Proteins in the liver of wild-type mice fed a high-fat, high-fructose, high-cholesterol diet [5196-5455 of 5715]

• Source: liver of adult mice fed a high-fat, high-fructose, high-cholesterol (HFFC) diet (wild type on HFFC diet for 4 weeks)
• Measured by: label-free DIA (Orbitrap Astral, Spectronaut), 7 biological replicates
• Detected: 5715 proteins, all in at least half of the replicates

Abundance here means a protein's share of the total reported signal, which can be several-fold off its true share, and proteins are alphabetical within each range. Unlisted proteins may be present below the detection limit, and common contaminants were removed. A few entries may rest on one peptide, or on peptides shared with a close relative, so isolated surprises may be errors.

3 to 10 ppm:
• Abcc9 (ATP-binding cassette sub-family C member 9) [P70170]
• Acot9 (Acyl-coenzyme A thioesterase 9, mitochondrial) [Q9R0X4]
• Adck2 (Uncharacterized aarF domain-containing protein kinase 2) [Q6NSR3]
• Adgrg3 (Adhesion G protein-coupled receptor G3) [Q8R0T6]
• Adipor1 (Adiponectin receptor protein 1) [Q91VH1]
• Adnp (Activity-dependent neuroprotector homeobox protein) [Q9Z103]
• Akap8l (A-kinase anchor protein 8-like) [Q9R0L7]
• Alpl (Alkaline phosphatase, tissue-nonspecific isozyme) [P09242]
• Ankib1 (Ankyrin repeat and IBR domain-containing protein 1) [Q6ZPS6]
• Ano6 (Anoctamin-6) [Q6P9J9]
• Aoc3 (Amine oxidase [copper-containing] 3) [O70423]
• Arfrp1 (ADP-ribosylation factor-related protein 1) [Q8BXL7]
• Arhgap18 (Rho GTPase-activating protein 18) [Q8K0Q5]
• Arhgap45 (Rho GTPase-activating protein 45) [Q3TBD2]
• Arhgef18 (Rho guanine nucleotide exchange factor 18) [Q6P9R4]
• Arhgef5 (Rho guanine nucleotide exchange factor 5) [E9Q7D5]
• Arid1a (AT-rich interactive domain-containing protein 1A) [A2BH40]
• Ark2n (Protein ARK2N) [Q8BH50]
• Arln (Sarcoplasmic/endoplasmic reticulum calcium ATPase regulator ARLN) [Q99M08]
• Armcx3 (Armadillo repeat-containing X-linked protein 3) [Q8BHS6]
• Asb6 (Ankyrin repeat and SOCS box protein 6) [Q91ZU1]
• Asdurf (Asnsd1 upstream reading frame) [A0A494BB10]
• Aspm (Abnormal spindle-like microcephaly-associated protein homolog) [Q8CJ27]
• Atg2a (Autophagy-related protein 2 homolog A) [Q6P4T0]
• Atp1a4 (Sodium/potassium-transporting ATPase subunit alpha-4) [Q9WV27]
• Atp6ap1 (V-type proton ATPase subunit S1) [Q9R1Q9]
• Avl9 (Late secretory pathway protein AVL9 homolog) [Q80U56]
• Bag2 (BAG family molecular chaperone regulator 2) [Q91YN9]
• Bfar (Bifunctional apoptosis regulator) [Q8R079]
• Bicd2 (Protein bicaudal D homolog 2) [Q921C5]
• Bltp3a (Bridge-like lipid transfer protein family member 3A) [B2KF50]
• Bmal1 (Basic helix-loop-helix ARNT-like protein 1) [Q9WTL8]
• Brd3 (Bromodomain-containing protein 3) [Q8K2F0]
• Bud31 (Protein BUD31 homolog) [Q6PGH1]
• Bysl (Bystin) [O54825]
• Caap1 (Caspase activity and apoptosis inhibitor 1) [Q8VDY9]
• Cc2d1b (Coiled-coil and C2 domain-containing protein 1B) [Q8BRN9]
• Cd151 (CD151 antigen) [O35566]
• Cd1d1 (Antigen-presenting glycoprotein CD1d1) [P11609]
• Cd84 (SLAM family member 5) [Q18PI6]
• Cebpz (CCAAT/enhancer-binding protein zeta) [P53569]
• Cep170b (Centrosomal protein of 170 kDa protein B) [Q80U49]
• Cetn3 (Centrin-3) [O35648]
• Cgrrf1 (Cell growth regulator with RING finger domain protein 1) [Q8BMJ7]
• Chlsn (Cholesin) [Q9CXL3]
• Clcn4 (H(+)/Cl(-) exchange transporter 4) [Q61418]
• Clec1b (C-type lectin domain family 1 member B) [Q9JL99]
• Clic5 (Chloride intracellular channel protein 5) [Q8BXK9]
• Cox19 (Cytochrome c oxidase assembly protein COX19) [Q8K0C8]
• Cyp2b10 (Cytochrome P450 2B10) [P12791]
• Cyria (CYFIP-related Rac1 interactor A) [Q8BHZ0]
• Cyth1 (Cytohesin-1) [Q9QX11]
• Dcaf13 (DDB1- and CUL4-associated factor 13) [Q6PAC3]
• Ddx20 (Probable ATP-dependent RNA helicase DDX20) [Q9JJY4]
• Ddx49 (Probable ATP-dependent RNA helicase DDX49) [Q4FZF3]
• Dhx32 (Putative pre-mRNA-splicing factor ATP-dependent RNA helicase DHX32) [Q8BZS9]
• Dmap1 (DNA methyltransferase 1-associated protein 1) [Q9JI44]
• Dnajc5 (DnaJ homolog subfamily C member 5) [P60904]
• Ell (RNA polymerase II elongation factor ELL) [O08856]
• Elovl1 (Very long chain fatty acid elongase 1) [Q9JLJ5]
• Elovl3 (Very long chain fatty acid elongase 3) [O35949]
• Endod1 (Endonuclease domain-containing 1 protein) [Q8C522]
• Epha2 (Ephrin type-A receptor 2) [Q03145]
• Etfbkmt (Electron transfer flavoprotein beta subunit lysine methyltransferase) [Q80ZM3]
• Evl (Ena/VASP-like protein) [P70429]
• Fbln1 (Fibulin-1) [Q08879]
• Fnbp4 (Formin-binding protein 4) [Q6ZQ03]
• Fundc1 (FUN14 domain-containing protein 1) [Q9DB70]
• Gab1 (GRB2-associated-binding protein 1) [Q9QYY0]
• Gatad2b (Transcriptional repressor p66-beta) [Q8VHR5]
• Gfod2 (Glucose-fructose oxidoreductase domain-containing protein 2) [Q9CYH5]
• Gga3 (ADP-ribosylation factor-binding protein GGA3) [Q8BMI3]
• Ggt6 (Glutathione hydrolase 6) [Q6PDE7]
• Gigyf1 (GRB10-interacting GYF protein 1) [Q99MR1]
• Glmp (Glycosylated lysosomal membrane protein) [Q9JHJ3]
• Gm12250 (Interferon-gamma-inducible GTPase 10) [Q0GUM3]
• Gm7694 (Predicted gene 7694) [J3QNH8]
• Gna12 (Guanine nucleotide-binding protein subunit alpha-12) [P27600]
• Gpatch8 (G patch domain-containing protein 8) [A2A6A1]
• Gpr89 (Golgi pH regulator) [Q8BS95]
• Gprc5c (G-protein coupled receptor family C group 5 member C) [Q8K3J9]
• Grm1 (Metabotropic glutamate receptor 1) [P97772]
• Grwd1 (Glutamate-rich WD repeat-containing protein 1) [Q810D6]
• Gtf2h2 (General transcription factor IIH subunit 2) [Q9JIB4]
• Herc1 (HECT-type E3 ubiquitin transferase) [E9PZP8]
• Igkv8-24 (Immunoglobulin kappa chain variable 8-24) [A0A140T8P5]
• Ikbkb (Inhibitor of nuclear factor kappa-B kinase subunit beta) [O88351]
• Ikbke (Inhibitor of nuclear factor kappa-B kinase subunit epsilon) [Q9R0T8]
• Il4r (Interleukin-4 receptor subunit alpha) [P16382]
• Insig2 (Insulin-induced gene 2 protein) [Q91WG1]
• Ints12 (Integrator complex subunit 12) [Q9D168]
• Ints6 (Integrator complex subunit 6) [Q6PCM2]
• Iqsec1 (IQ motif and SEC7 domain-containing protein 1) [Q8R0S2]
• Ireb2 (Iron-responsive element-binding protein 2) [Q811J3]
• Itfg1 (T-cell immunomodulatory protein) [Q99KW9]
• Itga9 (Integrin alpha-9) [B8JK39]
• Itgal (Integrin alpha-L) [P24063]
• Kif3a (Kinesin-like protein KIF3A) [P28741]
• Klhl42 (Kelch-like protein 42) [Q8BFQ9]
• Lrch1 (Leucine-rich repeat and calponin homology domain-containing protein 1) [P62046]
• Magi3 (Membrane-associated guanylate kinase, WW and PDZ domain-containing protein 3) [Q9EQJ9]
• Malsu1 (Mitochondrial assembly of ribosomal large subunit protein 1) [Q9CWV0]
• Map3k5 (Mitogen-activated protein kinase kinase kinase 5) [O35099]
• Mcm5 (DNA replication licensing factor MCM5) [P49718]
• Mettl16 (RNA N(6)-adenosine-methyltransferase METTL16) [Q9CQG2]
• Mindy3 (Ubiquitin carboxyl-terminal hydrolase MINDY-3) [Q9CV28]
• Mink1 (Misshapen-like kinase 1) [Q9JM52]
• Mre11 (Double-strand break repair protein MRE11) [Q61216]
• Mrpl42 (Large ribosomal subunit protein mL42) [Q9CPV3]
• Msh2 (DNA mismatch repair protein Msh2) [P43247]
• Mta1 (Metastasis-associated protein MTA1) [Q8K4B0]
• Myd88 (Myeloid differentiation primary response protein MyD88) [P22366]
• Ncoa2 (Nuclear receptor coactivator 2) [Q61026]
• Nfkb2 (Nuclear factor NF-kappa-B p100 subunit) [Q9WTK5]
• Nfx1 (Transcriptional repressor NF-X1) [B1AY10]
• Nipbl (Nipped-B-like protein) [Q6KCD5]
• Nle1 (Notchless protein homolog 1) [Q8VEJ4]
• Nme6 (Nucleoside diphosphate kinase 6) [O88425]
• Noc2l (Nucleolar complex protein 2 homolog) [Q9WV70]
• Nop14 (Nucleolar protein 14) [Q8R3N1]
• Nr2c2ap (Nuclear receptor 2C2-associated protein) [Q3TV70]
• Ntaq1 (Protein N-terminal glutamine amidohydrolase) [Q80WB5]
• Nup37 (Nucleoporin Nup37) [Q9CWU9]
• Ogfod2 (2-oxoglutarate and iron-dependent oxygenase domain-containing protein 2) [Q9CQ04]
• Orm1 (Alpha-1-acid glycoprotein 1) [Q60590]
• Ormdl3 (ORM1-like protein 3) [Q9CPZ6]
• P01843 (Ig lambda-1 chain C region)
• Paox (Peroxisomal N(1)-acetyl-spermine/spermidine oxidase) [Q8C0L6]
• Pars2 (Probable proline--tRNA ligase, mitochondrial) [Q8CFI5]
• Paxx (Protein PAXX) [Q8K0Y7]
• Pcid2 (PCI domain-containing protein 2) [Q8BFV2]
• Pdlim3 (PDZ and LIM domain protein 3) [O70209]
• Pdpk1 (3-phosphoinositide-dependent protein kinase 1) [Q9Z2A0]
• Phgdh (D-3-phosphoglycerate dehydrogenase) [Q61753]
• Phka1 (Phosphorylase b kinase regulatory subunit alpha, skeletal muscle isoform) [P18826]
• Pigg (Phosphatidylinositol glycan anchor biosynthesis, class G) [D3Z3Y1]
• Pik3cb (Phosphatidylinositol 4,5-bisphosphate 3-kinase catalytic subunit beta isoform) [Q8BTI9]
• Plp2 (Proteolipid protein 2) [Q9R1Q7]
• Polr1a (DNA-directed RNA polymerase I subunit RPA1) [O35134]
• Polr2i (DNA-directed RNA polymerase II subunit RPB9) [P60898]
• Ppp2r1b (Serine/threonine-protein phosphatase 2A 65 kDa regulatory subunit A beta isoform) [Q7TNP2]
• Ppp6r2 (Serine/threonine-protein phosphatase 6 regulatory subunit 2) [Q8R3Q2]
• Prkg1 (cGMP-dependent protein kinase 1) [P0C605]
• Prmt3 (Protein arginine N-methyltransferase 3) [Q922H1]
• Prorp (Mitochondrial ribonuclease P catalytic subunit) [Q8JZY4]
• Prrc2b (Protein PRRC2B) [Q7TPM1]
• Psmg3 (Proteasome assembly chaperone 3) [Q9CZH3]
• Ptdss2 (Phosphatidylserine synthase 2) [Q9Z1X2]
• Ptgr1 (Prostaglandin reductase 1) [Q91YR9]
• Pxdn (Peroxidasin homolog) [Q3UQ28]
• Q91WD4 (UPF0415 protein C7orf25 homolog)
• Rab11fip1 (Rab11 family-interacting protein 1) [Q9D620]
• Ranbp9 (Ran-binding protein 9) [P69566]
• Rasal2 (RAS protein activator like 2) [E9PW37]
• Rassf8 (Ras association domain-containing protein 8) [Q8CJ96]
• Rbbp5 (Retinoblastoma-binding protein 5) [Q8BX09]
• Rcc1l (RCC1-like G exchanging factor-like protein) [Q9CYF5]
• Rcsd1 (CapZ-interacting protein) [Q3UZA1]
• Rfc1 (Replication factor C subunit 1) [P35601]
• Rfc3 (Replication factor C subunit 3) [Q8R323]
• Rgs10 (Regulator of G-protein signaling 10) [Q9CQE5]
• Riok2 (Serine/threonine-protein kinase RIO2) [Q9CQS5]
• Rnaseh2a (Ribonuclease H2 subunit A) [Q9CWY8]
• Rnf2 (E3 ubiquitin-protein ligase RING2) [Q9CQJ4]
• Rogdi (Protein rogdi homolog) [Q3TDK6]
• Rpia (Ribose-5-phosphate isomerase) [P47968]
• Rps6ka3 (Ribosomal protein S6 kinase alpha-3) [P18654]
• Rps6ka4 (Ribosomal protein S6 kinase alpha-4) [Q9Z2B9]
• Rsrp1 (Arginine/serine-rich protein 1) [Q3UC65]
• Rtp3 (Receptor-transporting protein 3) [Q5QGU6]
• Saal1 (Protein SAAL1) [Q9D2C2]
• Samd9l (Sterile alpha motif domain-containing protein 9-like) [Q69Z37]
• Scoc (Short coiled-coil protein) [Q78YZ6]
• Skap2 (Src kinase-associated phosphoprotein 2) [Q3UND0]
• Slc12a9 (Solute carrier family 12 member 9) [Q99MR3]
• Slc25a19 (Mitochondrial thiamine pyrophosphate carrier) [Q9DAM5]
• Slc2a8 (Solute carrier family 2, facilitated glucose transporter member 8) [Q9JIF3]
• Slc9a1 (Sodium/hydrogen exchanger 1) [Q61165]
• Slfn5 (Schlafen family member 5) [Q8CBA2]
• Smad2 (Mothers against decapentaplegic homolog 2) [Q62432]
• Smap (Small acidic protein) [Q9R0P4]
• Smchd1 (Structural maintenance of chromosomes flexible hinge domain-containing protein 1) [Q6P5D8]
• Smim8 (Small integral membrane protein 8) [Q9CQQ0]
• Snrk (SNF-related serine/threonine-protein kinase) [Q8VDU5]
• Specc1l (Cytospin-A) [Q2KN98]
• Spg11 (Spatacsin) [Q3UHA3]
• Stard13 (StAR-related lipid transfer protein 13) [Q923Q2]
• Stx2 (Syntaxin-2) [Q00262]
• Sytl4 (Synaptotagmin-like protein 4) [Q9R0Q1]
• Taf11 (Transcription initiation factor TFIID subunit 11) [Q99JX1]
• Taf4 (TATA-box binding protein associated factor 4) [E9QAP7]
• Taf9b/Taf9 (Transcription initiation factor TFIID subunit 9B) [Q6NZA9]
• Tbl1x (F-box-like/WD repeat-containing protein TBL1X) [Q9QXE7]
• TCAIM (T-cell activation inhibitor, mitochondrial) [Q66JZ4]
• Tdp2 (Tyrosyl-DNA phosphodiesterase 2) [Q9JJX7]
• Tgfb1i1 (Transforming growth factor beta-1-induced transcript 1 protein) [Q62219]
• Tgfbrap1 (Transforming growth factor-beta receptor-associated protein 1) [Q3UR70]
• Thada (tRNA (32-2'-O)-methyltransferase regulator THADA) [A8C756]
• Tle3 (Transducin-like enhancer protein 3) [Q08122]
• Tmem53 (Transmembrane protein 53) [Q9D0Z3]
• Tmem59 (Transmembrane protein 59) [Q9QY73]
• Tp53bp2 (Apoptosis-stimulating of p53 protein 2) [Q8CG79]
• Trappc6b (Trafficking protein particle complex subunit 6B) [Q9D289]
• Trappc9 (Trafficking protein particle complex subunit 9) [Q3U0M1]
• Trim65 (E3 ubiquitin-protein ligase TRIM65) [Q8BFW4]
• Trmt6 (tRNA (adenine(58)-N(1))-methyltransferase non-catalytic subunit TRM6) [Q8CE96]
• Trmt61a (tRNA (adenine(58)-N(1))-methyltransferase catalytic subunit TRMT61A) [Q80XC2]
• Tsc1 (Hamartin) [Q9EP53]
• Tubgcp3 (Gamma-tubulin complex component 3) [P58854]
• Txnip (Thioredoxin-interacting protein) [Q8BG60]
• Ube2e2 (Ubiquitin-conjugating enzyme E2 E2) [Q91W82]
• Ubr3 (E3 ubiquitin-protein ligase UBR3) [Q5U430]
• Uprt (Uracil phosphoribosyltransferase homolog) [B1AVZ0]
• Utp15 (U3 small nucleolar RNA-associated protein 15 homolog) [Q8C7V3]
• Vps37b (Vacuolar protein sorting-associated protein 37B) [Q8R0J7]
• Was (Actin nucleation-promoting factor WAS) [P70315]
• Washc3 (WASH complex subunit 3) [Q9CR27]
• Wdr37 (WD repeat-containing protein 37) [Q8CBE3]
• Wdr46 (WD repeat-containing protein 46) [Q9Z0H1]
• Wdr5 (WD repeat-containing protein 5) [P61965]
• Xpc (DNA repair protein complementing XP-C cells homolog) [P51612]
• Zbp1 (Z-DNA-binding protein 1) [Q9QY24]
• Zer1 (Protein zer-1 homolog) [Q80ZJ6]
• Zfpm1 (Zinc finger protein ZFPM1) [O35615]
• Zfyve26 (Zinc finger FYVE domain-containing protein 26) [Q5DU37]
• Znf512 (Zinc finger protein 512) [Q69Z99]
• Zswim8 (Zinc finger SWIM domain-containing protein 8) [Q3UHH1]
• Zyg11b (Protein zyg-11 homolog B) [Q3UFS0]

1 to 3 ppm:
• Ago4 (Protein argonaute-4) [Q8CJF8]
• Arhgef11 (Rho guanine nucleotide exchange factor 11) [Q68FM7]
• Atad2b (ATPase family, AAA domain containing 2B) [E9Q166]
• Cnnm3 (Metal transporter CNNM3) [Q32NY4]
• Col6a5 (Collagen alpha-5(VI) chain) [A6H584]
• Dennd4a (DENN domain containing 4A) [E9Q8V6]
• Elmo1 (Engulfment and cell motility protein 1) [Q8BPU7]
• Exosc1 (Exosome complex component CSL4) [Q9DAA6]
• Fryl (FRY like transcription coactivator) [F8VQ05]
• Gnb4 (Guanine nucleotide-binding protein subunit beta-4) [P29387]
• Lsg1 (Large subunit GTPase 1 homolog) [Q3UM18]
• Lsm5 (U6 snRNA-associated Sm-like protein LSm5) [P62322]
• Mcm2 (DNA replication licensing factor MCM2) [P97310]
• Med23 (Mediator of RNA polymerase II transcription subunit 23) [Q80YQ2]
• Mreg (Melanoregulin) [Q6NVG5]
• Mst1 (Hepatocyte growth factor-like protein) [P26928]
• Ndufb1 (NADH dehydrogenase [ubiquinone] 1 beta subcomplex subunit 1) [P0DN34]
• Oas3 (2'-5'-oligoadenylate synthase 3) [Q8VI93]
• Osbpl3 (Oxysterol-binding protein-related protein 3) [Q9DBS9]
• Ppwd1 (Peptidylprolyl isomerase domain and WD repeat-containing protein 1) [Q8CEC6]
• Rfc2 (Replication factor C subunit 2) [Q9WUK4]
• Rprd2 (Regulation of nuclear pre-mRNA domain-containing protein 2) [Q6NXI6]
• Slc2a3 (Solute carrier family 2, facilitated glucose transporter member 3) [P32037]
• Snx10 (Sorting nexin-10) [Q9CWT3]
• Taf6 (Transcription initiation factor TFIID subunit 6) [Q62311]
• Tfcp2 (Alpha-globin transcription factor CP2) [Q9ERA0]
• Trim42 (Tripartite motif-containing protein 42) [Q9D2H5]
• Tsc22d2 (TSC22 domain family protein 2) [E9Q7M2]
• Ugt1a9/Ugt1a7 (UDP-glucuronosyltransferase 1A9) [Q62452]
• Wdr12 (Ribosome biogenesis protein WDR12) [Q9JJA4]
• Xkr9 (XK-related protein 9) [Q5GH62]
• Yrdc (Threonylcarbamoyl-AMP synthase) [Q3U5F4]